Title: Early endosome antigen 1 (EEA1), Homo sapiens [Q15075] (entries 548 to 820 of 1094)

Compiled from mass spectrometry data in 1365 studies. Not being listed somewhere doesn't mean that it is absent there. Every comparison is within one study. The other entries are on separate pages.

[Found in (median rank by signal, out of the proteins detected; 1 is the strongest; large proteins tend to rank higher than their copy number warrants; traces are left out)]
* SK-N-SH cells (Homo sapiens with West Nile virus) [rank 1200 of 3200 (1 study)]
* lung adenocarcinoma cells [rank 1900 of 7100 (2 studies, 930 to 2800)]
* thoracic aorta [rank 1800 of 6800 (1 study)]
* Huh-7 Lunet cells [rank 1100 of 2700 (1 study)]
* OVSAHO cells [rank 1600 of 5000 (1 study)]
* mature monocyte-derived dendritic cells [rank 1400 of 3800 (1 study)]
* KCNR cells [rank 2100 of 8700 (1 study)]
* colorectal cancer organoids [rank 1800 of 6200 (3 studies, 190 to 2600)]
* HFF cells infected with parasites (Toxoplasma gondii with Homo sapiens) [rank 1400 of 4000 (1 study)]
* peripheral blood leukemia cells [rank 1700 of 5600 (3 studies, 1400 to 1700)]
* meninges [rank 1200 of 2800 (2 studies, 410 to 1900)]
* A2780 cells [rank 1700 of 6100 (4 studies, 460 to 2600)]
* iPSC-derived cardiomyocytes [rank 1700 of 6000 (7 studies, 510 to 2500)]
* thyroid gland [rank 1400 of 4100 (2 studies, 720 to 2200)]
* CD8+ T cells [rank 1200 of 2600 (1 study)]
* differentiated neurons [rank 1300 of 3200 (1 study)]
* SF188 cells [rank 1200 of 2800 (1 study)]
* bronchoalveolar lavage fluid [rank 1500 of 4600 (1 study)]
* NT2 cells [rank 1800 of 6100 (2 studies, 1000 to 2500)]
* trigeminal ganglion [rank 1100 of 2300 (1 study)]
* neutrophils [rank 1200 of 2900 (5 studies, 140 to 1700)]
* SW480 cells [rank 1900 of 6700 (8 studies, middle half 1200 to 2400)]
* acute myeloid leukemia cells [rank 1500 of 4300 (1 study)]
* left ventricle myocardium [rank 1200 of 2700 (1 study)]
* HFE cells [rank 940 of 1700 (1 study)]
* primary hepatocytes [rank 1700 of 5400 (2 studies, 1100 to 2200)]
* SUIT-2 cells [rank 1100 of 2500 (1 study)]
* colon goblet cells [rank 1900 of 6800 (1 study)]
* patient-derived glioblastoma cells [rank 1500 of 4100 (1 study)]
* K562 cells [rank 1800 of 6200 (19 studies, middle half 800 to 2700)]
* medulloblastoma [rank 2000 of 7700 (2 studies, 1500 to 2600)]
* RPMI-8226 cells [rank 1800 of 6200 (2 studies, 1000 to 2700)]
* WPMY-1 cells [rank 1300 of 3100 (1 study)]
* carotid artery [rank 1100 of 2200 (1 study)]
* AML cells [rank 1800 of 5800 (4 studies, 230 to 3200)]
* C1R cells [rank 1100 of 2200 (1 study)]
* temporal lobe [rank 1400 of 3800 (1 study)]
* Hs 766T cells [rank 1200 of 2700 (1 study)]
* hepatocytes [rank 1400 of 3500 (7 studies, 620 to 1800)]
* NT2-D1 cells [rank 1600 of 4800 (1 study)]
* mature monocyte-derived dendritic cells (Homo sapiens with human herpesvirus 1) [rank 1400 of 3800 (1 study)]
* AML blasts [rank 1800 of 5800 (2 studies, 1700 to 1900)]
* D283 Med cells [rank 2300 of 9600 (1 study)]
* 786-O cells [rank 1100 of 2200 (1 study)]
* kidney [rank 1300 of 3200 (7 studies, 290 to 2000)]
* perirhinal cortex [rank 1700 of 4900 (1 study)]
* tumor interstitial fluid [rank 1100 of 2200 (1 study)]
* H9 embryonic stem cells [rank 1600 of 4600 (1 study)]
* double-positive cells [rank 1800 of 5800 (1 study)]
* T cells [rank 1600 of 4400 (3 studies, 380 to 3500)]
* NCI-H292 cells [rank 1100 of 2000 (1 study)]
* OMM2.3 cells [rank 1400 of 3300 (1 study)]
* saliva [rank 830 of 1200 (1 study)]
* 22Rv1 cells [rank 1700 of 5100 (8 studies, middle half 720 to 2000)]
* 92-1 cells [rank 1300 of 2900 (1 study)]
* pheochromocytoma cells [rank 1400 of 3600 (1 study)]
* PC-3 cells [rank 1800 of 5800 (10 studies, middle half 620 to 2600)]
* HMEC-1 cells [rank 1400 of 3300 (1 study)]
* Mono-Mac-6 cells [rank 1900 of 6000 (1 study)]
* hepatocyte spheroids [rank 1400 of 3200 (3 studies, 500 to 1800)]
* HGEK-16 gingival keratinocytes (Homo sapiens with Aggregatibacter actinomycetemcomitans) [rank 1400 of 3300 (1 study)]
* LGG275 astrocytoma cells [rank 1800 of 5300 (1 study)]
* endometrial stromal cells [rank 870 of 1300 (1 study)]
* SUIT-2.028 cells [rank 1000 of 1700 (1 study)]
* granulosa cells [rank 1500 of 4000 (4 studies, 1200 to 2300)]
* MV4-11 cells [rank 1900 of 6300 (6 studies, 810 to 3100)]
* imBMEP-A cells [rank 1400 of 3500 (1 study)]
* PANC-1 and stellate cell co-culture [rank 1100 of 2200 (1 study)]
* OVCAR-3 cells [rank 2100 of 7300 (3 studies, 1500 to 2800)]
* craniopharyngioma [rank 1500 of 3600 (1 study)]
* A1847 cells [rank 1600 of 4400 (1 study)]
* VCaP cells [rank 2000 of 6300 (2 studies, 1300 to 2600)]
* pancreatic ductal adenocarcinoma xenograft (Homo sapiens with Mus musculus) [rank 1300 of 2800 (1 study)]
* KM12C cells [rank 2000 of 6800 (1 study)]
* neuroepithelial stem cells [rank 1400 of 3200 (1 study)]
* olfactory bulb [rank 1400 of 3000 (2 studies, 920 to 1800)]
* OV81.2 cells [rank 2100 of 7200 (1 study)]
* Caki-2 cells [rank 1400 of 3300 (1 study)]
* occipital cortex [rank 1600 of 3800 (1 study)]
* SeAx cells [rank 1500 of 3500 (1 study)]
* MelJuSo cells [rank 1800 of 5000 (2 studies, 740 to 2800)]
* neural stem cells [rank 2300 of 8400 (2 studies, 2000 to 2600)]
* LN-18 cells [rank 1200 of 2300 (1 study)]
* anus [rank 1300 of 2600 (1 study)]
* ascending colon [rank 1200 of 2300 (1 study)]
* H292 cells [rank 1000 of 1700 (1 study)]
* A375R cells [rank 1900 of 5600 (1 study)]
* entorhinal cortex [rank 1800 of 4800 (1 study)]
* conventional CD4+ T cells [rank 1400 of 3000 (1 study)]
* telencephalic organoids [rank 2000 of 5900 (1 study)]
* CFPAC-1 cells [rank 1200 of 2300 (1 study)]
* MAST109 cells [rank 2400 of 8700 (1 study)]
* OE33 cells [rank 1700 of 4600 (2 studies, 1300 to 2100)]
* prostate cancer cells [rank 2200 of 7100 (3 studies, 560 to 2900)]
* OV231 cells [rank 2200 of 7200 (1 study)]
* H1975 cells [rank 1400 of 3000 (1 study)]
* H441 cells [rank 2300 of 7600 (3 studies, 400 to 2400)]
* parietal cortex [rank 1600 of 3700 (1 study)]
* iPS cells [rank 1600 of 3800 (4 studies, 1300 to 2600)]
* HMy2.C1R cells [rank 2300 of 7700 (1 study)]
* gingival crevicular fluid (Homo sapiens with microbial community) [rank 1300 of 2500 (1 study)]
* iPSC-derived podocytes [rank 1500 of 3400 (1 study)]
* adrenal gland [rank 2100 of 6300 (3 studies, 820 to 2400)]
* pancreas [rank 1600 of 3600 (6 studies, 680 to 2900)]
* activated CD4+ T cells [rank 1600 of 3400 (1 study)]
* Ramos cells [rank 2200 of 6600 (3 studies, 1700 to 2800)]
* HL-60 cells [rank 2000 of 5500 (4 studies, 770 to 2300)]
* PANC-1 cells [rank 2100 of 6200 (6 studies, 690 to 3100)]
* regulatory T cells [rank 1500 of 3100 (1 study)]
* induced pluripotent stem cells [rank 2300 of 7500 (16 studies, middle half 1400 to 3500)]
* tumor-associated macrophages [rank 1800 of 4700 (2 studies, 760 to 2900)]
* alveolar type 2 epithelial cells [rank 1400 of 2600 (1 study)]
* kidney organoids [rank 1700 of 3800 (2 studies, 1400 to 2000)]
* cerebellum [rank 1700 of 3700 (5 studies, 500 to 1900)]
* Jurkat cells [rank 2200 of 6500 (15 studies, middle half 1700 to 2600)]
* trophectoderm-like cells [rank 2500 of 8600 (1 study)]
* CD3+ T cells [rank 1500 of 3100 (1 study)]
* CCRF-CEM cells [rank 1700 of 3600 (1 study)]
* pancreatic cancer cells [rank 2200 of 6300 (3 studies, 210 to 2300)]
* DU145 cells [rank 2200 of 6200 (2 studies, 2000 to 2400)]
* H1688 cells [rank 1300 of 2200 (1 study)]
* intrahepatic cholangiocarcinoma cell lines [rank 1400 of 2700 (1 study)]
* SH-SY5Y cells [rank 2400 of 7500 (12 studies, middle half 2100 to 3400)]
* iPSC-derived neurons [rank 2300 of 6800 (6 studies, 1100 to 3100)]
* H1299 cells [rank 2400 of 7300 (3 studies, 2300 to 2700)]
* prostate [rank 1400 of 2500 (3 studies, 940 to 2900)]
* circulating osteoprogenitor cells [rank 1500 of 2900 (1 study)]
* cortical neurons [rank 1300 of 2200 (1 study)]
* olfactory mucosa [rank 1600 of 3300 (1 study)]
* SCC-25 cells [rank 1600 of 3300 (1 study)]
* triple-negative breast cancer cells [rank 1400 of 2300 (1 study)]
* chronic lymphocytic leukemia cells [rank 1800 of 3800 (3 studies, 1000 to 2800)]
* SCC13 cells [rank 1900 of 4400 (1 study)]
* Huh7 cells (Homo sapiens with Dengue virus) [rank 1200 of 1800 (1 study)]
* exocrine pancreas [rank 2200 of 5800 (2 studies, 1900 to 2400)]
* amygdala [rank 1200 of 1700 (1 study)]
* liver metastasis [rank 2400 of 7000 (1 study)]
* HK-2 cells [rank 1900 of 4600 (2 studies, 1900 to 2000)]
* OCI cells [rank 1500 of 2900 (1 study)]
* LS174T cells [rank 2000 of 4700 (2 studies, 1100 to 2800)]
* tonsil [rank 2000 of 5000 (1 study)]
* KM12SM cells [rank 2400 of 6700 (1 study)]
* transplanted colon organoids [rank 2000 of 4700 (1 study)]
* medulloblastoma tumor [rank 2600 of 8300 (1 study)]
* epithelial cells [rank 1600 of 2900 (1 study)]
* hESC-derived organoids [rank 2500 of 7200 (1 study)]
* JeKo-1 cells [rank 2200 of 5500 (1 study)]
* blood neutrophils [rank 1800 of 3800 (7 studies, 440 to 2000)]
* VL-17A cells [rank 2300 of 6100 (1 study)]
* thyroid [rank 1300 of 1900 (1 study)]
* MM.1S cells [rank 2200 of 5600 (8 studies, middle half 1600 to 2300)]
* HEK293A cells [rank 1900 of 4400 (1 study)]
* occipital artery [rank 1900 of 4200 (1 study)]
* neuroblastoma cells [rank 1800 of 3800 (1 study)]
* B-ALL cells [rank 1300 of 1800 (1 study)]
* sputum [rank 1300 of 1800 (1 study)]
* right ventricle myocardium [rank 1500 of 2600 (1 study)]
* brain organoids (Homo sapiens with Oropouche virus) [rank 2200 of 5200 (1 study)]
* urinary bladder [rank 2000 of 4600 (1 study)]
* AGS cells [rank 2200 of 5300 (3 studies, 1800 to 2400)]
* low-density neutrophils [rank 1700 of 3200 (1 study)]
* PEO1 cells [rank 2400 of 6300 (1 study)]
* colon cancer cells [rank 2400 of 6100 (1 study)]
* substantia nigra [rank 2200 of 5000 (2 studies, 1700 to 2600)]
* cortical plate [rank 1500 of 2600 (1 study)]
* temporal artery [rank 2000 of 4200 (1 study)]
* amniotic fluid cells [rank 1600 of 2700 (1 study)]
* teratoma [rank 1800 of 3400 (1 study)]
* HepaRG cells [rank 1500 of 2300 (2 studies, 1400 to 1600)]
* jejunal enterocytes [rank 2400 of 6200 (1 study)]
* AC16 cells [rank 2500 of 6500 (2 studies, 2200 to 2700)]
* MKN cells [rank 1400 of 2200 (1 study)]
* LN-229 cells [rank 1600 of 2900 (1 study)]
* MOLT-16 cells [rank 1800 of 3400 (1 study)]
* dentate gyrus [rank 2200 of 4900 (1 study)]
* iPSC-derived midbrain dopaminergic neurons [rank 2600 of 6800 (2 studies, 1400 to 3700)]
* NCI-H1650 cells [rank 1800 of 3300 (1 study)]
* sonicate fluid [rank 1600 of 2700 (1 study)]
* amnion [rank 1400 of 2100 (1 study)]
* brainstem [rank 2000 of 4000 (1 study)]
* KURAMOCHI cells [rank 2200 of 5100 (1 study)]
* colorectal adenoma [rank 2300 of 5200 (2 studies, 2000 to 2600)]
* LOUCY cells [rank 1900 of 3600 (1 study)]
* HSC-6 cells [rank 1800 of 3200 (1 study)]
* diffuse intrinsic pontine glioma cells [rank 2000 of 3800 (1 study)]
* HT-29 cells [rank 2800 of 7500 (5 studies, 190 to 4000)]
* patient-derived tumoroids [rank 2600 of 6600 (1 study)]
* SCaBER cells [rank 2300 of 5400 (1 study)]
* ventricular zone [rank 1600 of 2600 (1 study)]
* H460 cells [rank 2200 of 4800 (2 studies, 920 to 3500)]
* MM6 cells [rank 2500 of 5900 (1 study)]
* OPM-2 cells [rank 2900 of 8100 (1 study)]
* intestinal organoid monolayers (Homo sapiens with microbial community) [rank 2600 of 6300 (1 study)]
* leukemic stem/progenitor cells [rank 2900 of 7800 (1 study)]
* LP-1 cells [rank 3000 of 8100 (1 study)]
* IMR-90 cells [rank 2900 of 7500 (1 study)]
* prostate cancer organoids [rank 2800 of 7100 (1 study)]
* NIH:OVCAR-3 cells [rank 2300 of 4900 (1 study)]
* LUHMES cells [rank 2300 of 4700 (2 studies, 1400 to 3200)]
* CA1 region of hippocampus [rank 2500 of 5300 (1 study)]
* MEG-01 cells [rank 2900 of 7300 (2 studies, 2500 to 3300)]
* neural stem cell spheroids [rank 1700 of 2600 (1 study)]
* melanoma tumor [rank 1800 of 2700 (1 study)]
* exocrine pancreas parenchyma [rank 1700 of 2500 (1 study)]
* CD4+ T cells [rank 3000 of 7700 (3 studies, 1000 to 3200)]
* 143B cells [rank 2300 of 4500 (1 study)]
* ALL-SIL cells [rank 2000 of 3300 (1 study)]
* Capan-2 cells [rank 2400 of 4900 (1 study)]
* CaOV3 cells [rank 2500 of 5000 (1 study)]
* myocardium [rank 1900 of 2800 (1 study)]
* jejunal mucosa [rank 2800 of 6400 (1 study)]
* Merkel cell carcinoma xenograft tumor (Homo sapiens with Mus musculus) [rank 3700 of 11000 (1 study)]
* peripheral blood leukocytes [rank 2300 of 4100 (1 study)]
* P12-ICHIKAWA cells [rank 2100 of 3300 (1 study)]
* bone marrow [rank 2300 of 3800 (2 studies, 1100 to 3500)]
* BE(2)-C cells [rank 2700 of 5400 (2 studies, 1100 to 4300)]
* AMO-1 cells [rank 2700 of 5300 (1 study)]
* blood [rank 2200 of 3400 (1 study)]
* mobilized peripheral blood CD34+ cells [rank 3500 of 8300 (1 study)]
* sensorimotor cortex [rank 2200 of 3200 (1 study)]
* NCI-H2030 cells [rank 2900 of 5600 (2 studies, 2200 to 3500)]
* brainstem organoids [rank 2100 of 3000 (1 study)]
* NLF cells [rank 2300 of 3600 (1 study)]
* jejunal enteroids [rank 3200 of 6700 (1 study)]
* middle temporal gyrus [rank 2200 of 3200 (1 study)]
* heart [rank 2600 of 4200 (3 studies, 600 to 2600)]
* stratum corneum [rank 2400 of 3500 (1 study)]
* IGROV1 cells [rank 2900 of 5200 (1 study)]
* skin tumor [rank 3300 of 6500 (1 study)]
* MKL-1 cells (Homo sapiens with Merkel cell polyomavirus) [rank 2500 of 3900 (1 study)]
* endometrium [rank 2600 of 4000 (1 study)]
* lymphoma cell lines [rank 3900 of 9100 (1 study)]
* KMS-34 cells [rank 2800 of 4700 (1 study)]
* PeTa cells [rank 2500 of 3700 (1 study)]
* A549-ACE2 cells (Homo sapiens with Severe acute respiratory syndrome-related coronavirus) [rank 3200 of 5700 (1 study)]
* MDA-MB-415 cells [rank 2700 of 4000 (1 study)]
* ChiPS4 cells [rank 2700 of 3900 (1 study)]
* stem cell-derived islets [rank 3000 of 4700 (1 study)]
* QBI-293 cells [rank 3700 of 7000 (1 study)]
* iPSC-derived cardiomyocyte differentiation culture [rank 3000 of 4400 (1 study)]
* SK-N-BE(2)-C cells [rank 3300 of 4700 (1 study)]
* 2-cell embryo [rank 3800 of 6100 (1 study)]
* NCI-H660 cells [rank 4900 of 9500 (1 study)]

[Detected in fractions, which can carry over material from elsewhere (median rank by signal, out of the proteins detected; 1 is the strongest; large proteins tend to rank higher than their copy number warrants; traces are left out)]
* fibroblasts, organelles (Homo sapiens with Murine respirovirus) [rank 55 of 6700 (1 study)]
* Huh7 cells, cytoplasm [rank 53 of 5700 (1 study)]
* fibroblasts, organelles [rank 65 of 6700 (1 study)]
* HCA2 fibroblasts, cytosol [rank 29 of 300 (1 study)]
* HNSCC cell lines, culture medium [rank 93 of 3000 (1 study)]
* ARPE-19 cells, early endosomes [rank 88 of 2600 (1 study)]
* hippocampus, lysis buffer extract [rank 130 of 4300 (1 study)]
* cancer-associated fibroblasts, culture medium [rank 130 of 4100 (1 study)]
* iPSC-derived astrocytes, culture medium [rank 120 of 3100 (1 study)]
* N/TERT keratinocytes, cell surface [rank 120 of 2800 (1 study)]
* pancreatic cancer cell lines, culture medium [rank 150 of 4100 (1 study)]
* colorectal cancer cell lines, culture medium [rank 160 of 4100 (1 study)]
* hippocampus, RIPA buffer extract [rank 160 of 4200 (1 study)]
* K562 cells, lysosomes [rank 160 of 3700 (1 study)]
* cancer-associated myofibroblasts, culture medium [rank 86 of 1000 (1 study)]
* HBEC34-KT cells, culture medium [rank 190 of 5000 (1 study)]
* prostate cancer cells, culture medium [rank 79 of 830 (1 study)]
* trophectoderm stem cells, cell surface [rank 87 of 1000 (1 study)]
* lung cancer cell lines, culture medium [rank 180 of 4100 (1 study)]
* fibroblasts, cytosol [rank 220 of 6100 (1 study)]
* MDA-MB-231 cells, sheddome supernatant [rank 140 of 2100 (1 study)]
* cerebral cortex, synaptoneurosomes [rank 230 of 5400 (1 study)]
* fibroblasts, cytosol (Homo sapiens with Murine respirovirus) [rank 240 of 5900 (1 study)]
* Caco-2 cells, culture medium [rank 150 of 2200 (1 study)]
* LS1034 cells, culture medium [rank 250 of 5700 (1 study)]
* fibroblasts, nucleus [rank 300 of 6600 (1 study)]
* fibroblasts, nucleus (Homo sapiens with Murine respirovirus) [rank 340 of 6600 (1 study)]
* appendix, lysosome-enriched fraction [rank 210 of 2100 (1 study)]
* HPDE cells, culture medium [rank 200 of 2000 (1 study)]
* K562 cells, lysosomal insoluble fraction [rank 280 of 3600 (1 study)]